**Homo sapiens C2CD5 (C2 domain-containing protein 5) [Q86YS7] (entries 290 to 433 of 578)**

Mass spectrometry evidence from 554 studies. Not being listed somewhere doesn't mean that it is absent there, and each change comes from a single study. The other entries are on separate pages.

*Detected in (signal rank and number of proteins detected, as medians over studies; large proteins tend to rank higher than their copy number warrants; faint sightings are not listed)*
* HFFF-TERT fibroblasts (Homo sapiens with human cytomegalovirus); #3600 of 5800 (1 study)
* A375 cells; #4000 of 7100 (6 studies, 200 to 5400)
* patient-derived tumoroids; #3900 of 6600 (1 study)
* exocrine pancreas; #4000 of 6700 (1 study)
* K562 cells; #4100 of 7400 (8 studies, middle half 3200 to 4500)
* HPAC cells; #3800 of 6100 (1 study)
* Flp-In 293 cells; #4200 of 7700 (1 study)
* SK-MEL-2 cells; #4300 of 8000 (1 study)
* HCT116 cells; #4100 of 7300 (12 studies, middle half 3400 to 4500)
* DKFZ-BT66 cells; #3700 of 5700 (1 study)
* leukemic stem/progenitor cells; #4300 of 7800 (1 study)
* kidney tubulointerstitium; #4000 of 6800 (1 study)
* breast; #3900 of 6600 (2 studies, 3400 to 4500)
* NCI-H2030 cells; #4300 of 7900 (1 study)
* skin; #3600 of 5400 (1 study)
* SET-2 cells; #3800 of 5900 (1 study)
* HFFF2 cells; #4000 of 6700 (1 study)
* Calu-3 cells (Homo sapiens with Severe acute respiratory syndrome coronavirus 2); #4300 of 7400 (3 studies, 4200 to 5200)
* placenta barrier model; #4200 of 7200 (1 study)
* KG-1 cells; #3800 of 6000 (1 study)
* HUVEC; #4700 of 8900 (2 studies, 4200 to 5200)
* Huh7 cells; #4300 of 7600 (7 studies, 3300 to 5700)
* SD-1 cells; #3800 of 5700 (1 study)
* liver metastasis; #4200 of 7000 (1 study)
* bone marrow mesenchymal stromal cells; #3800 of 5800 (1 study)
* 1BR3-hTERT cells; #4300 of 7400 (1 study)
* H460 cells; #4100 of 6500 (1 study)
* A549 cells (Homo sapiens with Influenza B virus); #3700 of 5300 (1 study)
* BJ-5ta cells; #4000 of 6400 (1 study)
* liver sinusoidal endothelial cells; #4200 of 6800 (1 study)
* PSN1 cells; #4800 of 8900 (1 study)
* RKO cells; #4300 of 7100 (4 studies, 2700 to 5100)
* LPS141 cells; #4600 of 8200 (1 study)
* SEM cells; #4600 of 8100 (1 study)
* SK-MEL-147 cells; #4600 of 8000 (1 study)
* TIG-3 cells; #4200 of 6700 (1 study)
* MEL202 R625G-DEG cells; #4500 of 7900 (1 study)
* dermal microvascular endothelial cells; #4200 of 6700 (2 studies, 3700 to 4700)
* ME-1 cells; #3900 of 5800 (1 study)
* sperm; #4200 of 6800 (2 studies, 3000 to 5500)
* LNCaP cells; #4500 of 7600 (2 studies, 3300 to 5700)
* PC-3 cells; #4500 of 7500 (3 studies, 3600 to 4900)
* iPSC-derived cardiomyocytes; #4100 of 6200 (3 studies, 3700 to 4800)
* lentoid bodies; #4800 of 8700 (1 study)
* UT-7 cells; #4000 of 5900 (1 study)
* organotypic epidermis; #4300 of 6700 (1 study)
* pericytes (Homo sapiens with Human immunodeficiency virus 1 with Severe acute respiratory syndrome coronavirus 2); #4200 of 6500 (1 study)
* HEL92.1.7 cells; #4000 of 5800 (1 study)
* pericytes; #4200 of 6500 (1 study)
* iPSC-derived astrocytes (Homo sapiens with JC polyomavirus); #4600 of 7600 (1 study)
* articular chondrocytes; #4500 of 7200 (1 study)
* pericytes (Homo sapiens with Severe acute respiratory syndrome coronavirus 2); #4300 of 6500 (1 study)
* melanoma; #4600 of 7400 (2 studies, 4300 to 4900)
* colon organoids; #4600 of 7500 (1 study)
* WM239A cells; #4500 of 7100 (1 study)
* fibroblasts (Homo sapiens with human cytomegalovirus); #4400 of 6600 (1 study)
* MelJuSo cells; #4400 of 6700 (1 study)
* MAST109 cells; #5100 of 8700 (1 study)
* jejunal enterocytes; #4300 of 6200 (1 study)
* KBM-7 cells; #4700 of 7500 (1 study)
* Calu-3 cells; #4700 of 7400 (2 studies, 4300 to 5100)
* NCI-H1975 cells; #4900 of 7900 (1 study)
* proximal tubular epithelial cells; #4400 of 6400 (1 study)
* synovial membrane; #4600 of 7000 (1 study)
* A431 cells; #5000 of 8000 (2 studies, 4800 to 5100)
* MEG-01 cells; #4900 of 7400 (1 study)
* gastric cancer cell lines; #4900 of 7500 (1 study)
* MD55A3 cells; #5000 of 7700 (1 study)
* HFFF2 cells (Homo sapiens with Human betaherpesvirus 5); #4800 of 6800 (1 study)
* A-498 cells; #5000 of 7400 (1 study)
* endothelial colony forming cells; #5300 of 8300 (1 study)
* KCNR cells; #5500 of 8700 (1 study)
* aortic endothelial cells; #5400 of 8600 (1 study)
* IMR-90 cells; #5100 of 7500 (1 study)
* cardiac endothelial cells; #5400 of 8400 (1 study)
* brain endothelial cells; #5500 of 8500 (1 study)
* cholangiocytes; #5100 of 7500 (1 study)
* Mast97 cells; #5600 of 8700 (1 study)
* liver endothelial cells; #5600 of 8400 (1 study)
* PANC-1 cells; #5600 of 8600 (1 study)
* lung endothelial cells; #5900 of 8500 (1 study)

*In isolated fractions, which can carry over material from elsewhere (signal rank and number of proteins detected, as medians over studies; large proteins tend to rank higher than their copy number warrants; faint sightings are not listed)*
* SUP-B15 cells, cell surface; #320 of 2300 (1 study)
* plasma cells, cell surface; #500 of 3500 (1 study)
* SEM cells, cell surface; #480 of 2400 (1 study)
* HepG2 cells, mitochondria; #480 of 1700 (1 study)
* TOM-1 cells, cell surface; #570 of 2300 (1 study)
* REH cells, cell surface; #600 of 2300 (1 study)
* angular gyrus, sarkosyl-insoluble fraction; #1200 of 7500 (1 study)
* metastatic melanoma tissue, extracellular vesicles; #1100 of 6000 (1 study)
* Jurkat cells, extracellular vesicles; #890 of 4100 (2 studies, 870 to 910)
* NGP cells, plasma membrane; #1000 of 5500 (1 study)
* LAPC-4 cells, extracellular vesicles; #1100 of 5600 (1 study)
* HEK293T cells, microsomes; #1100 of 5600 (1 study)
* IMR-5 cells, plasma membrane; #990 of 4500 (1 study)
* HEK293T cells, extracellular vesicles; #1100 of 4200 (1 study)
* angular gyrus, Sarkosyl-soluble fraction; #1100 of 4000 (1 study)
* neuroblastoma xenograft, plasma membrane; #1200 of 4200 (1 study)
* cerebral cortex, synaptoneurosomes; #1400 of 5400 (1 study)
* HEK293 cells, chromatin; #1300 of 4500 (1 study)

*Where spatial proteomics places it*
* plasma membrane; HEK293 cells, SGBS preadipocytes, THP-1 cells, iNeurons
* cytosol; U2OS cells, NCI-H727 cells

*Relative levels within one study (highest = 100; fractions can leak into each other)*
* HCC1187 cells 100, HCC70 cells 80, MCF7 cells 78, SK-BR-3 cells 71, down to HCC1954 cells 41
* T47D cells 100, HCC1419 cells 79, SUM149PT cells 79, HCC1143 cells 73, down to MDA-MB-157 cells 48
* SUP-B15 cells cell surface 100, SEM cells cell surface 64, REH cells cell surface 53, TOM-1 cells cell surface 51, down to BEL-1 cells cell surface 1
* PL-21 cells 100, NB4 cells 66, MOLM-13 cells 66, ML-2 cells 60, down to OCI-AML5 cells 17
* COR-L24 cells 100, TT cells 80, SU.86.86 cells 46, KYSE-270 cells 34
* white adipose tissue 100, stromal vascular fraction 85, adipocytes 30
* BLM cells 100, MCF7 cells 69, SK-MEL-2 cells 64, NCI-H2030 cells 61, down to A431 cells 41
* MIA PaCa-2 cells 100, Panc 10.05 cells 80, HPAC cells 64, PANC-1 cells 32, down to AsPC-1 cells 19

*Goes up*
* human 22Rv1 prostate cancer cells vs human RWPE-1 benign prostate epithelial cells; 22Rv1 prostate cancer cells vs benign RWPE-1 cells, both in MEM: 3.5-fold (n=3)
* human cerebral organoids derived from stem cells; day 43 vs day 0 of differentiation: 1.5-fold (n=4)
* human cerebral organoids derived from stem cells; day 70 vs day 0 of differentiation: 1.6-fold (n=4)
* human cerebral organoids derived from stem cells; day 120 vs day 0 of differentiation: 1.5-fold (n=4)
* 10-week cortical organoids differentiated from human induced pluripotent stem cells vs human induced pluripotent stem cells (UCLiOO017-A-1 line); cortical organoids (IDMA medium) vs undifferentiated iPSCs: 2-fold (n=3)
* human neural stem cells differentiated in culture for 14 days vs human neural stem cells in culture; 14 days of differentiation (PBS) vs undifferentiated: 2.3-fold (n=3)
* human neocortex-derived neuroepithelial stem cell cultures; 30 days of differentiation vs undifferentiated stem cells: 3.2-fold (n=3)
* human neocortex-derived neuroepithelial stem cell cultures; 60 days of differentiation vs undifferentiated stem cells: 2.7-fold (n=3)
* human neocortex-derived neuroepithelial stem cell cultures; 90 days of differentiation vs undifferentiated stem cells: 3.1-fold (n=3)
* human neocortex-derived neuroepithelial stem cell cultures; 120 days of differentiation vs undifferentiated stem cells: 2.2-fold (n=2)
* microdissected parenchymal regions of pancreas from pancreatic ductal adenocarcinoma patients; neoplastic parenchyma vs histologically healthy acinar parenchyma: 1.8-fold (n=9)
* human hiPSC-derived Ngn2-induced neurons vs human hiPSCs; Ngn2-induced neurons (18 days) vs hiPSCs: 2.1-fold (n=2)
* human iPSC-derived NGN2-induced glial-free excitatory neurons (igNeurons) differentiated from iPSCs; 9 days of differentiation vs undifferentiated iPSCs: 2.3-fold (n=3)
* human iPSC-derived NGN2-induced glial-free excitatory neurons (igNeurons) differentiated from iPSCs; day 40 neurons vs undifferentiated iPSCs: 1.9-fold (n=3)
* human iPSC-derived cells carrying doxycycline-inducible NGN2, cultured feeder-free; day 7 of neuronal induction vs undifferentiated iPSCs: 1.7-fold (n=3)
* human iPSC-derived cells carrying doxycycline-inducible NGN2, cultured feeder-free; day 14 of neuronal induction vs undifferentiated iPSCs: 2.2-fold (n=3)
* human KOLF2.1J iPSCs differentiated into neurons in culture; day 10 of neuronal differentiation vs undifferentiated iPSCs: 1.7-fold (n=5)
* human KOLF2.1J iPSCs differentiated into neurons in culture; day 14 of neuronal differentiation vs undifferentiated iPSCs: 2.3-fold (n=5)
* human KOLF2.1J iPSCs differentiated into neurons in culture; day 21 of neuronal differentiation vs undifferentiated iPSCs: 2.5-fold (n=5)
* human KOLF2.1J iPSCs differentiated into neurons in culture; day 28 of neuronal differentiation vs undifferentiated iPSCs: 2.2-fold (n=5)
* liver tissue from patients with hepatocellular carcinoma; hepatocellular carcinoma tumor vs adjacent non-tumor tissue: 2-fold (n=124)
* human LUHMES cells differentiated towards neurons in culture; day 15 of differentiation vs day 0, wild type: 3.4-fold (n=3)
* human NB1 neuroblastoma cells; ALKAL2 with lorlatinib vs ALKAL2 alone, 24 h: 1.3-fold (n=2)
* human ReNcell neural stem cells differentiated into neurons; day 8 vs day 0 of neuronal induction, 2D culture: 1.5-fold (n=2)
* human ReNcell neural stem cells differentiated into neurons; day 3 vs day 0 of neuronal induction, 3D culture: 1.3-fold (n=2)
* human ReNcell neural stem cells differentiated into neurons; day 8 vs day 0 of neuronal induction, 3D culture: 1.4-fold (n=2)
* human SH-SY5Y neuroblastoma cells; differentiated vs undifferentiated, wild type: 2-fold (n=3)
* human SW620 colorectal adenocarcinoma cells vs human SW480 colorectal adenocarcinoma cells; SW620 vs SW480 cells: 1.4-fold (n=3)

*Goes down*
* human A375 melanoma cells; gemcitabine (20 nM, 24 h) vs untreated: 1.6-fold (n=3)
* human A375 melanoma cells; CR-1-31-B (10 nM, 36 h) vs DMSO: 1.9-fold (n=4)
* BRAF-inhibitor-resistant human A375R melanoma cells selected with PLX4032; CR-1-31-B (10 nM, 36 h) vs DMSO: 1.5-fold (n=4)
* BRAF-inhibitor-resistant human A375R melanoma cells selected with PLX4032 vs human A375 melanoma cells; BRAF-inhibitor-resistant A375R vs parental A375, both DMSO-treated: 1.5-fold (n=4)
* extracellular vesicles isolated from human amniotic fluid; term vs second trimester gestation: 3.6-fold (n=6)
* primary B cells isolated from human peripheral blood and cultured; EBV infection (2 days) vs uninfected: 1.6-fold (n=3)
* primary B cells isolated from human peripheral blood and cultured; EBV infection (4 days) vs uninfected: 1.8-fold (n=3)